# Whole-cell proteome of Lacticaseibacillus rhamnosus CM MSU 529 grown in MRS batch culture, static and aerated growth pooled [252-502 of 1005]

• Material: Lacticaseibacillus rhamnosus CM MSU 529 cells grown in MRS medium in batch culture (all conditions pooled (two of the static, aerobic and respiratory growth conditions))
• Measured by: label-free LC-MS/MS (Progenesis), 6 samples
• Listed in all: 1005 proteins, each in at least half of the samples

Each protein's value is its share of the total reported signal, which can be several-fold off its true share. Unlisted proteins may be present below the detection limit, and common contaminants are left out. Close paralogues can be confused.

| gene name | protein | abundance (ppm) | found in |
| --- | --- | --- | --- |
| LRHMDP2_513 | Tyrosine-protein kinase CpsD | 520 | 6/6 |
| LRHMDP2_2713 | Additional lipoprotein component of putative cobalamin ECF transporter | 520 | 6/6 |
| cutC | Copper homeostasis protein CutC | 520 | 6/6 |
| LRHMDP2_1766 | Probable phosphoketolase | 520 | 6/6 |
| LRHMDP2_166 | NADH peroxidase Npx | 510 | 6/6 |
| LRHMDP2_1404 | Phosphoglucosamine mutase / Phosphomannomutase | 510 | 6/6 |
| pstB | Phosphate import ATP-binding protein PstB | 510 | 6/6 |
| LRHMDP2_2702 | Aryl-alcohol dehydrogenase related enzyme | 510 | 6/6 |
| LRHMDP2_908 | 6-phosphogluconate dehydrogenase, decarboxylating | 500 | 6/6 |
| nagB | Glucosamine-6-phosphate deaminase | 500 | 6/6 |
| LRHMDP2_421 | Aldehyde-alcohol dehydrogenase | 500 | 6/6 |
| LRHMDP2_2000 | Aminopeptidase | 500 | 6/6 |
| LRHMDP2_959 | Histidine triad (HIT) nucleotide-binding protein | 500 | 6/6 |
| murD | UDP-N-acetylmuramoylalanine--D-glutamate ligase | 500 | 6/6 |
| pyrR | Bifunctional protein PyrR | 490 | 6/6 |
| LRHMDP2_1451 | t(6)A37 threonylcarbamoyladenosine biosynthesis protein TsaE | 490 | 6/6 |
| rsfS | Ribosomal silencing factor RsfS | 480 | 6/6 |
| LRHMDP2_1050 | Cell division transporter ATP-binding protein FtsE | 480 | 6/6 |
| LRHMDP2_2580 | Uncharacterized protein | 480 | 6/6 |
| murC | UDP-N-acetylmuramate--L-alanine ligase | 480 | 6/6 |
| LRHMDP2_518 | Uncharacterized protein | 480 | 6/6 |
| LRHMDP2_2671 | Hypoxanthine phosphoribosyltransferase | 470 | 6/6 |
| LRHMDP2_1361 | Uncharacterized protein | 470 | 6/6 |
| uxaC | Uronate isomerase | 470 | 6/6 |
| LRHMDP2_1174 | Lead, cadmium, zinc and mercury transporting ATPase / Copper-translocating P-type ATPase | 460 | 6/6 |
| LRHMDP2_2503 | UPF0210 protein LRHMDP2_2503 | 460 | 6/6 |
| bipA | 50S ribosomal subunit assembly factor BipA | 450 | 6/6 |
| LRHMDP2_862 | RNA binding methyltransferase FtsJ like protein | 450 | 6/6 |
| LRHMDP2_343 | Molecular chaperone (Small heat shock protein) | 450 | 6/6 |
| glmS | Glutamine--fructose-6-phosphate aminotransferase [isomerizing] | 450 | 6/6 |
| LRHMDP2_1473 | Oligoendopeptidase F | 440 | 6/6 |
| LRHMDP2_574 | (3R)-hydroxymyristoyl-[acyl-carrier-protein] dehydratase | 440 | 6/6 |
| dnaJ | Chaperone protein DnaJ | 440 | 6/6 |
| LRHMDP2_2418 | Nitroreductase | 440 | 6/6 |
| nusG | Transcription termination/antitermination protein NusG | 440 | 6/6 |
| LRHMDP2_700 | Glycoprotein endopeptidase | 430 | 6/6 |
| LRHMDP2_2396 | Acetylornithine deacetylase/Succinyl-diaminopimelate desuccinylase | 430 | 6/6 |
| LRHMDP2_39 | Phosphoenolpyruvate-dependent sugar phosphotransferase system EIIA, putative mannose specific | 420 | 6/6 |
| LRHMDP2_1978 | Uncharacterized protein | 420 | 6/6 |
| LRHMDP2_1661 | Putative dehydrogenase related protein | 420 | 6/6 |
| nadE | NH(3)-dependent NAD(+) synthetase | 420 | 6/6 |
| LRHMDP2_2660 | ErfK/YbiS/YcfS/YnhG family protein putative | 410 | 6/6 |
| LRHMDP2_335 | Galactose-6-phosphate isomerase LacA subunit | 410 | 6/6 |
| LRHMDP2_2834 | Putative Dihydrolipoamide dehydrogenase | 410 | 6/6 |
| nusA | Transcription termination/antitermination protein NusA | 410 | 6/6 |
| LRHMDP2_2640 | Esterase/lipase | 410 | 6/6 |
| LRHMDP2_2881 | Ribonucleoside-diphosphate reductase subunit beta | 410 | 6/6 |
| rpoB | DNA-directed RNA polymerase subunit beta | 400 | 6/6 |
| prs | Ribose-phosphate pyrophosphokinase | 400 | 6/6 |
| metG | Methionine--tRNA ligase | 400 | 6/6 |
| LRHMDP2_1718 | Universal stress protein | 400 | 6/6 |
| LRHMDP2_300 | Putative dye-decolorizing peroxidase (DyP), encapsulated subgroup | 400 | 6/6 |
| LRHMDP2_2740 | Rrf2-linked NADH-flavin reductase | 390 | 6/6 |
| LRHMDP2_657 | Uncharacterized protein | 390 | 6/6 |
| LRHMDP2_2034 | NADH dehydrogenase in cluster with putative pheromone | 390 | 6/6 |
| ileS | Isoleucine--tRNA ligase | 390 | 6/6 |
| LRHMDP2_2886 | Alpha-acetolactate decarboxylase | 390 | 6/6 |
| LRHMDP2_34 | N-acetylglucosamine-6-phosphate deacetylase | 390 | 6/6 |
| LRHMDP2_981 | Anaerobic ribonucleoside-triphosphate reductase-activating protein | 390 | 5/6 |
| deoC | Deoxyribose-phosphate aldolase | 390 | 6/6 |
| LRHMDP2_319 | UDP-glucose 4-epimerase | 390 | 6/6 |
| LRHMDP2_405 | Transcriptional regulator, MarR family | 380 | 6/6 |
| LRHMDP2_1446 | Acetyltransferase GNAT family | 380 | 6/6 |
| LRHMDP2_614 | Universal stress protein family | 380 | 6/6 |
| LRHMDP2_2876 | Uncharacterized protein | 370 | 6/6 |
| LRHMDP2_1712 | Putative iron-sulfur cluster assembly scaffold protein for SUF system SufE2 | 370 | 6/6 |
| LRHMDP2_844 | Dihydroxyacetone kinase family protein | 370 | 6/6 |
| infB | Translation initiation factor IF-2 | 370 | 6/6 |
| mecA | Adapter protein MecA | 370 | 6/6 |
| LRHMDP2_2036 | ATP-dependent Clp protease ATP-binding subunit | 360 | 6/6 |
| pyrG | CTP synthase | 360 | 6/6 |
| LRHMDP2_2757 | PTS system mannose-specific IID component | 360 | 6/6 |
| hisS | Histidine--tRNA ligase | 360 | 6/6 |
| carA | Carbamoyl-phosphate synthase small chain | 360 | 6/6 |
| LRHMDP2_1210 | Nicotinate phosphoribosyltransferase | 350 | 6/6 |
| pheT | Phenylalanine--tRNA ligase beta subunit | 350 | 6/6 |
| murE | UDP-N-acetylmuramyl-tripeptide synthetase | 350 | 6/6 |
| LRHMDP2_2543 | Chromosome (Plasmid) partitioning protein ParB / Stage 0 sporulation protein J | 340 | 6/6 |
| rplP | 50S ribosomal protein L16 | 340 | 6/6 |
| LRHMDP2_2493 | 6-phosphogluconolactonase | 340 | 6/6 |
| guaA | GMP synthase [glutamine-hydrolyzing] | 340 | 6/6 |
| LRHMDP2_772 | Uncharacterized protein | 340 | 6/6 |
| nusB | Transcription antitermination protein NusB | 340 | 6/6 |
| LRHMDP2_686 | Uncharacterized protein | 330 | 6/6 |
| LRHMDP2_935 | Helicase loader DnaI | 330 | 6/6 |
| efp | Elongation factor P | 330 | 6/6 |
| LRHMDP2_826 | UPF0109 protein LRHMDP2_826 | 330 | 6/6 |
| LRHMDP2_2244 | Uncharacterized protein | 320 | 6/6 |
| LRHMDP2_2245 | Tryptophan--tRNA ligase | 320 | 6/6 |
| fhs | Formate--tetrahydrofolate ligase | 320 | 6/6 |
| LRHMDP2_2297 | Phosphoribosyl pyrophosphate synthase | 320 | 6/6 |
| LRHMDP2_1403 | Thioredoxin reductase | 320 | 6/6 |
| LRHMDP2_755 | Peptide-methionine (R)-S-oxide reductase | 320 | 6/6 |
| rsmA | Ribosomal RNA small subunit methyltransferase A | 310 | 5/6 |
| LRHMDP2_1664 | Uncharacterized protein | 310 | 6/6 |
| LRHMDP2_2656 | CBS domain-containing protein | 310 | 6/6 |
| plsX | Phosphate acyltransferase | 310 | 6/6 |
| clpX | ATP-dependent Clp protease ATP-binding subunit ClpX | 310 | 6/6 |
| aspS | Aspartate--tRNA ligase | 310 | 6/6 |
| rbfA | Ribosome-binding factor A | 310 | 6/6 |
| LRHMDP2_1388 | Alkaline phosphatase synthesis transcriptional regulatory protein PhoP | 310 | 6/6 |
| LRHMDP2_909 | Protein in cluster with ribosomal protein L32p, Firmicutes subfamily | 300 | 6/6 |
| glyA | Serine hydroxymethyltransferase | 300 | 6/6 |
| nrdR | Transcriptional repressor NrdR | 300 | 6/6 |
| valS | Valine--tRNA ligase | 300 | 6/6 |
| LRHMDP2_990 | ATP-dependent hsl protease ATP-binding subunit HslU | 300 | 6/6 |
| LRHMDP2_357 | ABC transporter substrate-binding protein | 300 | 6/6 |
| LRHMDP2_2683 | Two-component response regulator SA14-24 | 300 | 6/6 |
| LRHMDP2_2643 | Uncharacterized protein | 300 | 6/6 |
| LRHMDP2_1360 | Putative tRNA (cytidine(34)-2-O)-methyltransferase | 300 | 6/6 |
| LRHMDP2_2387 | General stress protein | 290 | 6/6 |
| LRHMDP2_2182 | NADH dehydrogenase | 290 | 6/6 |
| LRHMDP2_913 | Hydrolase (HAD superfamily), YqeK | 290 | 6/6 |
| prfB | Peptide chain release factor 2 | 290 | 6/6 |
| ndk | Nucleoside diphosphate kinase | 290 | 6/6 |
| LRHMDP2_586 | NADH-dependent butanol dehydrogenase A | 290 | 6/6 |
| LRHMDP2_2250 | Glutathione reductase | 290 | 6/6 |
| LRHMDP2_886 | Glucokinase | 290 | 6/6 |
| LRHMDP2_2472 | Uncharacterized protein | 290 | 6/6 |
| LRHMDP2_282 | Putative redox protein regulator of disulfide bond formation | 290 | 6/6 |
| rnc | Ribonuclease 3 | 290 | 6/6 |
| LRHMDP2_667 | Uncharacterized protein | 280 | 6/6 |
| LRHMDP2_2547 | Uncharacterized protein | 280 | 6/6 |
| pyrH | Uridylate kinase | 280 | 6/6 |
| LRHMDP2_736 | Putative tRNA-m1A22 methylase | 280 | 6/6 |
| rpe | Ribulose-phosphate 3-epimerase | 280 | 6/6 |
| LRHMDP2_2597 | Hydroxymethylglutaryl-CoA synthase | 280 | 6/6 |
| LRHMDP2_2777 | Uncharacterized protein | 270 | 6/6 |
| LRHMDP2_2003 | dUTP diphosphatase | 270 | 6/6 |
| LRHMDP2_1445 | Maltose/maltodextrin transport ATP-binding protein MalK | 270 | 6/6 |
| prfA | Peptide chain release factor 1 | 270 | 6/6 |
| LRHMDP2_1001 | Periplasmic protease | 270 | 6/6 |
| ligA | DNA ligase | 270 | 6/6 |
| LRHMDP2_2534 | DNA-binding response regulator, OmpR family | 270 | 6/6 |
| hslV | ATP-dependent protease subunit HslV | 270 | 6/6 |
| gpsA | Glycerol-3-phosphate dehydrogenase | 270 | 6/6 |
| LRHMDP2_950 | tRNA binding domain protein | 270 | 6/6 |
| LRHMDP2_448 | ABC transporter ATP-binding protein | 270 | 6/6 |
| LRHMDP2_870 | Aminopeptidase YpdF (MP-, MA-, MS-, AP-, NP-specific) | 270 | 6/6 |
| LRHMDP2_1368 | Transcriptional regulator in cluster with unspecified monosaccharide ABC transport system | 270 | 6/6 |
| LRHMDP2_1484 | Adenine-specific methyltransferase | 260 | 6/6 |
| dnaX | DNA polymerase III subunit gamma/tau | 260 | 6/6 |
| LRHMDP2_951 | Thiol-disulfide isomerase and thioredoxin | 260 | 6/6 |
| LRHMDP2_1053 | MazG domain-containing protein | 260 | 6/6 |
| LRHMDP2_709 | Protein from nitrogen regulatory protein P-II (GLNB) family | 260 | 6/6 |
| pyrD | Dihydroorotate dehydrogenase | 260 | 6/6 |
| pyrB | Aspartate carbamoyltransferase | 260 | 6/6 |
| pheS | Phenylalanine--tRNA ligase alpha subunit | 260 | 6/6 |
| rnr | Ribonuclease R | 250 | 6/6 |
| rpsN | 30S ribosomal protein S14 | 250 | 6/6 |
| LRHMDP2_2878 | Neutral endopeptidase | 250 | 6/6 |
| LRHMDP2_456 | Capsular polysaccharide biosynthesis protein CpsC | 250 | 6/6 |
| nfo | Probable endonuclease 4 | 250 | 6/6 |
| LRHMDP2_347 | Uncharacterized protein | 240 | 6/6 |
| hslO | 33 kDa chaperonin | 240 | 6/6 |
| LRHMDP2_2650 | Uncharacterized protein | 240 | 6/6 |
| LRHMDP2_501 | Cell envelope-associated transcriptional attenuator LytR-CpsA-Psr, subfamily F2 | 240 | 6/6 |
| LRHMDP2_761 | N-acetylmuramoyl-L-alanine amidase | 240 | 6/6 |
| LRHMDP2_1925 | Short-chain dehydrogenase/reductase SDR | 240 | 6/6 |
| LRHMDP2_989 | LacX protein plasmid | 240 | 6/6 |
| LRHMDP2_1662 | tRNA-specific adenosine-34 deaminase | 240 | 6/6 |
| LRHMDP2_2232 | Phospholipid-binding protein | 240 | 6/6 |
| LRHMDP2_336 | Lactose phosphotransferase system repressor | 240 | 6/6 |
| LRHMDP2_2651 | Acetolactate synthase catabolic | 230 | 6/6 |
| LRHMDP2_771 | Uncharacterized protein | 230 | 6/6 |
| LRHMDP2_350 | Uncharacterized protein | 230 | 6/6 |
| LRHMDP2_974 | Metal-dependent hydrolase of the beta-lactamase superfamily I/ PhnP protein | 230 | 6/6 |
| LRHMDP2_2669 | RNA binding S1 domain-containing protein | 230 | 6/6 |
| LRHMDP2_444 | Uncharacterized protein | 230 | 6/6 |
| mnmA | tRNA-specific 2-thiouridylase MnmA | 230 | 6/6 |
| LRHMDP2_2167 | Dipeptidase | 220 | 6/6 |
| LRHMDP2_2330 | Oligopeptide ABC transporter periplasmic oligopeptide-binding protein OppA | 220 | 6/6 |
| LRHMDP2_2369 | Uncharacterized protein | 220 | 6/6 |
| LRHMDP2_2813 | Lipoteichoic acid synthase LtaS Type IIa | 220 | 6/6 |
| LRHMDP2_595 | Transcriptional regulator, MarR family | 220 | 6/6 |
| LRHMDP2_209 | Uncharacterized protein | 220 | 6/6 |
| LRHMDP2_334 | Galactose-6-phosphate isomerase LacB subunit | 220 | 6/6 |
| LRHMDP2_2570 | Acylamino-acid-releasing enzyme | 220 | 6/6 |
| LRHMDP2_203 | Pyruvate oxidase | 220 | 6/6 |
| LRHMDP2_1112 | Phosphate-binding protein | 220 | 6/6 |
| LRHMDP2_1276 | Putative amidohydrolase | 220 | 6/6 |
| LRHMDP2_322 | Aldose 1-epimerase | 220 | 6/6 |
| LRHMDP2_905 | Inner membrane protein translocase component YidC, OxaA protein | 220 | 6/6 |
| LRHMDP2_960 | Uncharacterized protein | 210 | 6/6 |
| LRHMDP2_1420 | Organic hydroperoxide resistance transcriptional regulator | 210 | 6/6 |
| LRHMDP2_2487 | Signal peptidase I | 210 | 6/6 |
| LRHMDP2_665 | Protein tyrosine/serine phosphatase | 210 | 6/6 |
| LRHMDP2_597 | ADP-ribose pyrophosphatase | 210 | 6/6 |
| LRHMDP2_624 | DUF124 domain-containing protein | 210 | 6/6 |
| LRHMDP2_181 | Conjugated bile salt hydrolase related amidase | 210 | 6/6 |
| queA | S-adenosylmethionine:tRNA ribosyltransferase-isomerase | 210 | 6/6 |
| LRHMDP2_2301 | PTS system mannitol-specific IIA component | 210 | 6/6 |
| LRHMDP2_2165 | Acetyltransferase | 210 | 6/6 |
| LRHMDP2_1410 | Nucleotidase YfbR, HD superfamily | 200 | 6/6 |
| LRHMDP2_1081 | Inositol-1-monophosphatase | 200 | 6/6 |
| LRHMDP2_1888 | Osmotically activated L-carnitine/choline ABC transporter ATP-binding protein OpuCA | 200 | 6/6 |
| recR | Recombination protein RecR | 200 | 6/6 |
| gyrA | DNA gyrase subunit A | 200 | 6/6 |
| LRHMDP2_2541 | Chromosome (Plasmid) partitioning protein ParB / Stage 0 sporulation protein J | 200 | 6/6 |
| LRHMDP2_1494 | HTH cro/C1-type domain-containing protein | 200 | 6/6 |
| LRHMDP2_1171 | Serine protease | 200 | 6/6 |
| apt | Adenine phosphoribosyltransferase | 200 | 6/6 |
| ddl | D-alanine--D-alanine ligase | 200 | 6/6 |
| LRHMDP2_2234 | Extracellular protein | 200 | 6/6 |
| LRHMDP2_2896 | Formate acetyltransferase | 200 | 6/6 |
| serS | Serine--tRNA ligase | 200 | 6/6 |
| lysS | Lysine--tRNA ligase | 200 | 6/6 |
| LRHMDP2_2198 | N-acetylglucosamine-1-phosphate uridyltransferase / Glucosamine-1-phosphate N-acetyltransferase | 190 | 6/6 |
| LRHMDP2_2699 | Isochorismatase family | 190 | 6/6 |
| LRHMDP2_839 | Oligopeptide transport ATP-binding protein OppD | 190 | 6/6 |
| LRHMDP2_884 | Uncharacterized protein | 190 | 6/6 |
| metK | S-adenosylmethionine synthase | 190 | 6/6 |
| LRHMDP2_2906 | Uncharacterized protein | 190 | 6/6 |
| leuS | Leucine--tRNA ligase | 190 | 6/6 |
| LRHMDP2_2899 | Transcriptional regulator, LysR family | 190 | 6/6 |
| LRHMDP2_1008 | Dihydrofolate reductase | 190 | 6/6 |
| LRHMDP2_465 | UDP-N-acetylglucosamine 2-epimerase | 190 | 6/6 |
| LRHMDP2_2905 | Oxidoreductase Gfo/Idh/MocA family | 190 | 6/6 |
| LRHMDP2_2588 | Probable succinyl-diaminopimelate desuccinylase | 180 | 6/6 |
| LRHMDP2_36 | PTS system mannose-specific IIB component | 180 | 6/6 |
| LRHMDP2_885 | Rhodanese-like domain protein | 180 | 6/6 |
| proS | Proline--tRNA ligase | 180 | 6/6 |
| LRHMDP2_1704 | Probable succinyl-diaminopimelate desuccinylase | 180 | 6/6 |
| ffh | Signal recognition particle protein | 180 | 6/6 |
| LRHMDP2_284 | Oxidoreductase ylbE | 180 | 6/6 |
| LRHMDP2_2882 | Ribonucleoside-diphosphate reductase | 180 | 6/6 |
| LRHMDP2_900 | Transcriptional regulator, HxlR family | 180 | 6/6 |
| LRHMDP2_735 | GTP cyclohydrolase 1 type 2 homolog | 180 | 6/6 |
| LRHMDP2_2606 | Uncharacterized protein | 180 | 6/6 |
| LRHMDP2_1519 | Putative acetyltransferase | 180 | 6/6 |
| LRHMDP2_752 | Putative pyruvate, phosphate dikinase regulatory protein | 180 | 6/6 |
| LRHMDP2_2875 | D-3-phosphoglycerate dehydrogenase | 170 | 6/6 |
| guaC | GMP reductase | 170 | 6/6 |
| LRHMDP2_2528 | Aspartate racemase | 170 | 6/6 |
| LRHMDP2_1110 | Tellurite resistance protein | 170 | 6/6 |
| LRHMDP2_287 | Uncharacterized protein | 170 | 6/6 |
| LRHMDP2_2632 | Citrate lyase beta chain | 170 | 6/6 |
| LRHMDP2_2595 | 3-ketoacyl-CoA thiolase / Acetyl-CoA acetyltransferase | 170 | 6/6 |
| LRHMDP2_1172 | Fe-S_biosyn domain-containing protein | 170 | 5/6 |
| LRHMDP2_1517 | DNA-binding response regulator, OmpR family | 170 | 6/6 |
| LRHMDP2_2599 | Pyruvate oxidase | 170 | 6/6 |
| secA | Protein translocase subunit SecA | 170 | 6/6 |
| LRHMDP2_2141 | Single-stranded DNA-binding protein | 170 | 6/6 |
| glyQ | Glycine--tRNA ligase alpha subunit | 160 | 6/6 |
| LRHMDP2_1105 | Cysteine desulfurase | 160 | 6/6 |
| cshA | DEAD-box ATP-dependent RNA helicase CshA | 160 | 6/6 |
| LRHMDP2_1390 | Phosphate-binding protein | 160 | 6/6 |
| LRHMDP2_2574 | Nicotinate phosphoribosyltransferase | 160 | 6/6 |
| LRHMDP2_2859 | Putative transcriptional regulator, TetR family | 160 | 6/6 |
| LRHMDP2_374 | Uncharacterized protein | 160 | 6/6 |
| LRHMDP2_1778 | Uncharacterized protein | 160 | 6/6 |